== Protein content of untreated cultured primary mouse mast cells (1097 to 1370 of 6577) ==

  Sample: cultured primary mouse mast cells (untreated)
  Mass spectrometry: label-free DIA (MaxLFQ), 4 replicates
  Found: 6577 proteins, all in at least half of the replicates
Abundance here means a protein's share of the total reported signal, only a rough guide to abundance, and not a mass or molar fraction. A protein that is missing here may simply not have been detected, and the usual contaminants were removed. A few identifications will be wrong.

rank	gene	protein	amount (ppm)
1097	Myadm	Myeloid-associated differentiation marker	110
1098	Gatad2a	Transcriptional repressor p66 alpha	110
1099	Gyg1	Glycogenin-1	110
1100	Igbp1	Immunoglobulin-binding protein 1	110
1101	Ids	Iduronate 2-sulfatase	110
1102	Eny2	Transcription and mRNA export factor ENY2	110
1103	Nsf	Vesicle-fusing ATPase	110
1104	Ppp6r3	Serine/threonine-protein phosphatase 6 regulatory subunit 3	110
1105	Atp5mg	ATP synthase F(0) complex subunit g, mitochondrial	110
1106	Ate1	Arginyl-tRNA--protein transferase 1	110
1107	Gstp1	Glutathione S-transferase P 1	110
1108	Rab18	Ras-related protein Rab-18	110
1109	Arfip1	Arfaptin-1	110
1110	Atp1b1	Sodium/potassium-transporting ATPase subunit beta-1	110
1111	Gga2	ADP-ribosylation factor-binding protein GGA2	110
1112	Gmpr2	GMP reductase 2	110
1113	Lpcat2	Lysophosphatidylcholine acyltransferase 2	110
1114	Arhgef10l	Rho guanine nucleotide exchange factor 10-like protein	110
1115	Ssrp1	FACT complex subunit SSRP1	110
1116	Tpp1	Tripeptidyl-peptidase 1	110
1117	Dut	Deoxyuridine 5'-triphosphate nucleotidohydrolase	110
1118	Hadhb	Trifunctional enzyme subunit beta, mitochondrial	110
1119	Pld3	5'-3' exonuclease PLD3	110
1120	Il3ra	Interleukin-3 receptor subunit alpha	110
1121	Vti1a	Vesicle transport through interaction with t-SNAREs homolog 1A	110
1122	Cd48	CD48 antigen	110
1123	Zranb2	Zinc finger Ran-binding domain-containing protein 2	110
1124	Ms4a2	High affinity immunoglobulin epsilon receptor subunit beta	110
1125	Pilrb2	Paired immunoglobulin-like type 2 receptor beta-2	110
1126	Ralb	Ras-related protein Ral-B	110
1127	Atl3	Atlastin-3	110
1128	Ap3s1	AP-3 complex subunit sigma-1	110
1129	Rars1	Arginine--tRNA ligase, cytoplasmic	110
1130	Fadd	FAS-associated death domain protein	110
1131	Aars1	Alanine--tRNA ligase, cytoplasmic	110
1132	Uqcrc1	Cytochrome b-c1 complex subunit 1, mitochondrial	110
1133	Cbfb	Core-binding factor subunit beta	110
1134	Ube2k	Ubiquitin-conjugating enzyme E2 K	110
1135	Tcerg1	Transcription elongation regulator 1	110
1136	Hnrnpul1	Heterogeneous nuclear ribonucleoprotein U-like protein 1	110
1137	Rab27a	Ras-related protein Rab-27A	110
1138	Stx3	Syntaxin-3	110
1139	Psmb1	Proteasome subunit beta type-1	110
1140	Smc3	Structural maintenance of chromosomes protein 3	110
1141	Pura	Transcriptional activator protein Pur-alpha	110
1142	Aco1	Cytoplasmic aconitate hydratase	110
1143	Kif11	Kinesin-like protein KIF11	110
1144	Dync1i2	Cytoplasmic dynein 1 intermediate chain 2	110
1145	Ahsa1	Activator of 90 kDa heat shock protein ATPase homolog 1	110
1146	Ppm1b	Protein phosphatase 1B	110
1147	Ubqln1	Ubiquilin-1	110
1148	Jpt1	Jupiter microtubule associated homolog 1	110
1149	Srsf5	Serine/arginine-rich splicing factor 5	110
1150	Pnn	Pinin	110
1151	Ttyh2	Protein tweety homolog 2	110
1152	Psmd14	26S proteasome non-ATPase regulatory subunit 14	110
1153	Usp39	Ubiquitin carboxyl-terminal hydrolase 39	110
1154	Rpl39	Large ribosomal subunit protein eL39	110
1155	Rap2c	Ras-related protein Rap-2c	110
1156	Fnbp1	Formin-binding protein 1	110
1157	Dync1h1	Cytoplasmic dynein 1 heavy chain 1	110
1158	Smad2	Mothers against decapentaplegic homolog 2	110
1159	Pitpnb	Phosphatidylinositol transfer protein beta isoform	110
1160	Ada	Adenosine deaminase	110
1161	Gmppb	Mannose-1-phosphate guanylyltransferase catalytic subunit beta	110
1162	Ndufb10	NADH dehydrogenase [ubiquinone] 1 beta subcomplex subunit 10	110
1163	Ptgr2	Prostaglandin reductase 2	110
1164	Numb	Protein numb homolog	110
1165	Necap2	Adaptin ear-binding coat-associated protein 2	110
1166	Scaf4	SR-related and CTD-associated factor 4	110
1167	Arcn1	Coatomer subunit delta	110
1168	Arhgap45	Rho GTPase-activating protein 45	110
1169	Rab9a	Ras-related protein Rab-9A	110
1170	Rnf114	E3 ubiquitin-protein ligase RNF114	110
1171	Ccdc124	Coiled-coil domain-containing protein 124	110
1172	Rab37	Ras-related protein Rab-37	110
1173	Mrpl46	Large ribosomal subunit protein mL46	110
1174	Flot1	Flotillin-1	110
1175	Nap1l4	Nucleosome assembly protein 1-like 4	110
1176	Pbdc1	Protein PBDC1	110
1177	Strip1	Striatin-interacting protein 1	110
1178	Cwc15	Spliceosome-associated protein CWC15 homolog	110
1179	Plek	Pleckstrin	110
1180	Mcm3	DNA replication licensing factor MCM3	110
1181	Sirpa	Tyrosine-protein phosphatase non-receptor type substrate 1	110
1182	Rigi	Antiviral innate immune response receptor RIG-I	110
1183	Ccar1	Cell division cycle and apoptosis regulator protein 1	110
1184	Ap2b1	AP-2 complex subunit beta	110
1185	Dstn	Destrin	100
1186	Dok1	Docking protein 1	100
1187	Serf2	Small EDRK-rich factor 2	100
1188	Mob1b/Mob1a	MOB kinase activator 1B	100
1189	Cyb5r3	NADH-cytochrome b5 reductase 3	100
1190	Il2rg	Cytokine receptor common subunit gamma	100
1191	Vma22	Vacuolar ATPase assembly protein VMA22	100
1192	Snrnp40	U5 small nuclear ribonucleoprotein 40 kDa protein	100
1193	Csf2rb	Cytokine receptor common subunit beta	100
1194	Fam3c	Protein FAM3C	100
1195	Prkar2b	cAMP-dependent protein kinase type II-beta regulatory subunit	100
1196	Son	Protein SON	100
1197	Parvg	Gamma-parvin	100
1198	Btk	Tyrosine-protein kinase BTK	100
1199	Lgals3	Galectin-3	100
1200	Wnk1	Serine/threonine-protein kinase WNK1	100
1201	Supt4h1a/Supt4h1b	Transcription elongation factor SPT4-A	100
1202	Glmp	Glycosylated lysosomal membrane protein	100
1203	Smarcc2	SWI/SNF complex subunit SMARCC2	100
1204	Ccdc88b	Coiled-coil domain-containing protein 88B	100
1205	Tra2b	Transformer-2 protein homolog beta	100
1206	Ufc1	Ubiquitin-fold modifier-conjugating enzyme 1	100
1207	Ogfr	Opioid growth factor receptor	100
1208	Itpa	Inosine triphosphate pyrophosphatase	100
1209	Lims1	LIM and senescent cell antigen-like-containing domain protein 1	100
1210	Fubp3	Far upstream element (FUSE)-binding protein 3	100
1211	C1qbp	Complement component 1 Q subcomponent-binding protein, mitochondrial	100
1212	Cnpy3	Protein canopy homolog 3	100
1213	Dek	Protein DEK	100
1214	Sf3b3	Splicing factor 3B subunit 3	100
1215	Cd244	Natural killer cell receptor 2B4	100
1216	Cyfip2	Cytoplasmic FMR1-interacting protein 2	100
1217	Myh14	Myosin-14	100
1218	Acyp1	Acylphosphatase-1	100
1219	Larp1	La-related protein 1	100
1220	Naxe	NAD(P)H-hydrate epimerase	100
1221	Cdc5l	Cell division cycle 5-like protein	100
1222	Vps37b	Vacuolar protein sorting-associated protein 37B	100
1223	Epb41l2	Band 4.1-like protein 2	100
1224	Ilf3	Interleukin enhancer-binding factor 3	100
1225	Akr1a1	Aldo-keto reductase family 1 member A1	100
1226	Etfa	Electron transfer flavoprotein subunit alpha, mitochondrial	100
1227	Polr2d	DNA-directed RNA polymerase II subunit RPB4	100
1228	Tmx3	Protein disulfide-isomerase TMX3	100
1229	Sun2	SUN domain-containing protein 2	100
1230	Irag2	Inositol 1,4,5-triphosphate receptor associated 2	99
1231	Nsdhl	Sterol-4-alpha-carboxylate 3-dehydrogenase, decarboxylating	99
1232	Eif1ax	Eukaryotic translation initiation factor 1A, X-chromosomal	99
1233	Npepps	Puromycin-sensitive aminopeptidase	99
1234	Tjp1	Tight junction protein 1	99
1235	Lap3	Cytosol aminopeptidase	99
1236	Atp2a2	Sarcoplasmic/endoplasmic reticulum calcium ATPase 2	98
1237	Rangap1	Ran GTPase-activating protein 1	98
1238	Clec2d	C-type lectin domain family 2 member D	98
1239	Ric8a	Chaperone Ric-8A	98
1240	Klc4	Kinesin light chain 4	98
1241	Myo1g	Unconventional myosin-Ig	98
1242	Tfg	TFG protein	98
1243	Fmnl1	Formin-like protein 1	98
1244	Sec63	Translocation protein SEC63 homolog	98
1245	Copg1	Coatomer subunit gamma-1	98
1246	Prorsd1	Prolyl-tRNA synthetase associated domain-containing protein 1	98
1247	Snrpe	Small nuclear ribonucleoprotein E	98
1248	Tor1aip1	Torsin-1A-interacting protein 1	98
1249	Lsm8	U6 snRNA-associated Sm-like protein LSm8	97
1250	Dnm3	Dynamin-3	97
1251	Rps15	Small ribosomal subunit protein uS19	97
1252	Rabif	Guanine nucleotide exchange factor MSS4	97
1253	Ptbp2	Polypyrimidine tract-binding protein 2	97
1254	Nfatc2	Nuclear factor of activated T-cells, cytoplasmic 2	97
1255	Sf3a1	Splicing factor 3A subunit 1	97
1256	Ykt6	Synaptobrevin homolog YKT6	97
1257	Map1s	Microtubule-associated protein 1S	97
1258	Tmem59	Transmembrane protein 59	97
1259	Rap2b	Ras-related protein Rap-2b	97
1260	Pacs1	Phosphofurin acidic cluster sorting protein 1	97
1261	Tomm5	Mitochondrial import receptor subunit TOM5 homolog	96
1262	Micu1	Calcium uptake protein 1, mitochondrial	96
1263	Rpl22l1	Ribosomal protein eL22-like 1	96
1264	Psma6	Proteasome subunit alpha type-6	96
1265	Hcfc1	Host cell factor 1	96
1266	Ostm1	Osteopetrosis-associated transmembrane protein 1	96
1267	Myo1e	Unconventional myosin-Ie	96
1268	Cyc1	Cytochrome c1, heme protein, mitochondrial	95
1269	Gar1	H/ACA ribonucleoprotein complex subunit 1	95
1270	Specc1	Cytospin-B	95
1271	Smarca5	SWI/SNF-related matrix-associated actin-dependent regulator of chromatin subfamily A member 5	95
1272	Bet1l	BET1-like protein	95
1273	Psmd13	26S proteasome non-ATPase regulatory subunit 13	95
1274	Eif3f	Eukaryotic translation initiation factor 3 subunit F	95
1275	Eif5b	Eukaryotic translation initiation factor 5B	95
1276	Ppm1g	Protein phosphatase 1G	95
1277	Dennd1a	DENN domain-containing protein 1A	95
1278	Eloc	Elongin-C	95
1279	Plxnb3	Plexin-B3	95
1280	Gna14	Guanine nucleotide-binding protein subunit alpha-14	95
1281	Rab5b	Ras-related protein Rab-5B	95
1282	Nedd4l	E3 ubiquitin-protein ligase NEDD4-like	95
1283	Slc25a11	Mitochondrial 2-oxoglutarate/malate carrier protein	95
1284	Bak1	Bcl-2 homologous antagonist/killer	94
1285	Hnrnpdl	Heterogeneous nuclear ribonucleoprotein D-like	94
1286	Bag6	Large proline-rich protein BAG6	94
1287	Txndc5	Thioredoxin domain-containing protein 5	94
1288	Cc2d1b	Coiled-coil and C2 domain-containing protein 1B	94
1289	Synj1	Synaptojanin-1	94
1290	Trap1	Heat shock protein 75 kDa, mitochondrial	94
1291	Sirt2	NAD-dependent protein deacetylase sirtuin-2	94
1292	Stap1	Signal-transducing adaptor protein 1	94
1293	Pqbp1	Polyglutamine-binding protein 1	94
1294	Bcl2l13	Bcl-2-like protein 13	93
1295	Cd276	CD276 antigen	93
1296	Sypl	Synaptophysin-like protein	93
1297	Prpf19	Pre-mRNA-processing factor 19	93
1298	Arfgap3	ADP-ribosylation factor GTPase-activating protein 3	93
1299	Ca8	Carbonic anhydrase-related protein	93
1300	Dctn6	Dynactin subunit 6	93
1301	Sf3a3	Splicing factor 3A subunit 3	93
1302	Carhsp1	Calcium-regulated heat stable protein 1	93
1303	Emd	Emerin	93
1304	Serinc1	Serine incorporator 1	92
1305	Casp8	Caspase-8	92
1306	Prkce	Protein kinase C epsilon type	92
1307	Eif3d	Eukaryotic translation initiation factor 3 subunit D	92
1308	Cmc2	COX assembly mitochondrial protein 2 homolog	92
1309	Cstf2	Cleavage stimulation factor subunit 2	92
1310	Prrc1	Protein PRRC1	92
1311	Lss	Lanosterol synthase	92
1312	Nop58	Nucleolar protein 58	92
1313	Klc2	Kinesin light chain 2	91
1314	Lzic	Protein LZIC	91
1315	Ndufa12	NADH dehydrogenase [ubiquinone] 1 alpha subcomplex subunit 12	91
1316	Nup153	Nuclear pore complex protein Nup153	91
1317	Kdm3a	Lysine-specific demethylase 3A	91
1318	Hspa2	Heat shock-related 70 kDa protein 2	91
1319	Fdx1	Adrenodoxin, mitochondrial	90
1320	Otulinl	Inactive ubiquitin thioesterase OTULINL	90
1321	Pym1	Partner of Y14 and mago	90
1322	Ubl4a	Ubiquitin-like protein 4A	90
1323	Pip4k2a	Phosphatidylinositol 5-phosphate 4-kinase type-2 alpha	90
1324	Mbnl1	Muscleblind-like protein 1	90
1325	Frmd4a	FERM domain-containing protein 4A	90
1326	Hsph1	Heat shock protein 105 kDa	90
1327	Hpcal1	Hippocalcin-like protein 1	90
1328	Rnf128	E3 ubiquitin-protein ligase RNF128	90
1329	Kitlg	Kit ligand	90
1330	Tmem9b	Transmembrane protein 9B	90
1331	Stk10	Serine/threonine-protein kinase 10	90
1332	Sec22b	Vesicle-trafficking protein SEC22b	90
1333	Atg3	Ubiquitin-like-conjugating enzyme ATG3	90
1334	Abcb6	ATP-binding cassette sub-family B member 6	90
1335	Rnpep	Aminopeptidase B	90
1336	Itga2b	Integrin alpha-IIb	90
1337	Bin1	Myc box-dependent-interacting protein 1	90
1338	Mesd	LRP chaperone MESD	89
1339	Sra1	Steroid receptor RNA activator 1	89
1340	Eef2k	Eukaryotic elongation factor 2 kinase	89
1341	Ubash3b	Ubiquitin-associated and SH3 domain-containing protein B	89
1342	Zc3hav1	Zinc finger CCCH-type antiviral protein 1	89
1343	Fxyd5	FXYD domain-containing ion transport regulator 5	89
1344	Rnps1	RNA-binding protein with serine-rich domain 1	89
1345	Crlf3	Cytokine receptor-like factor 3	89
1346	Rcn2	Reticulocalbin-2	89
1347	Sdha	Succinate dehydrogenase [ubiquinone] flavoprotein subunit, mitochondrial	89
1348	Gtpbp1	GTP-binding protein 1	89
1349	Tsg101	Tumor susceptibility gene 101 protein	89
1350	Npl	N-acetylneuraminate lyase	88
1351	Nr3c1	Glucocorticoid receptor	88
1352	Hmgb3	High mobility group protein B3	88
1353	Ufm1	Ubiquitin-fold modifier 1	88
1354	Srsf11	Serine and arginine-rich-splicing factor 11	88
1355	Fli1	Friend leukemia integration 1 transcription factor	88
1356	Grpel1	GrpE protein homolog 1, mitochondrial	88
1357	Ptpa	Serine/threonine-protein phosphatase 2A activator	88
1358	Raver1	Ribonucleoprotein PTB-binding 1	88
1359	Nutf2	Nuclear transport factor 2	88
1360	Eif5	Eukaryotic translation initiation factor 5	88
1361	Gfpt1	Glutamine--fructose-6-phosphate aminotransferase [isomerizing] 1	87
1362	Gpx4	Phospholipid hydroperoxide glutathione peroxidase GPX4	87
1363	Pttg1ip	Pituitary tumor-transforming gene 1 protein-interacting protein	87
1364	Atp5mk	ATP synthase F(0) complex subunit k, mitochondrial	87
1365	FAM120A	Constitutive coactivator of PPAR-gamma-like protein 1	87
1366	Ppp3r1	Calcineurin subunit B type 1	87
1367	Dars1	Aspartate--tRNA ligase, cytoplasmic	87
1368	Smc2	Structural maintenance of chromosomes protein 2	87
1369	Gusb	Beta-glucuronidase	87
1370	Cbr3	Carbonyl reductase [NADPH] 3	87